RPL5, Large ribosomal subunit protein uL18 in Oryctolagus cuniculus

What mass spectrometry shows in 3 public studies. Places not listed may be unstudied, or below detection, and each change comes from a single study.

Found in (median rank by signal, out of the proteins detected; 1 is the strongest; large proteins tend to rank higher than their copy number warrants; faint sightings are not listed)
• liver  #110 of 1100 (1 study)
• liver (Oryctolagus cuniculus with Rabbit haemorrhagic disease virus)  #150 of 1200 (1 study)
• heart left ventricle  #610 of 4300 (1 study)

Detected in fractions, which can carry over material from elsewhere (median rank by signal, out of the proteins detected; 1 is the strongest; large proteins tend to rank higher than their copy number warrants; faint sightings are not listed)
• brain, extracellular vesicles  #430 of 1600 (1 study)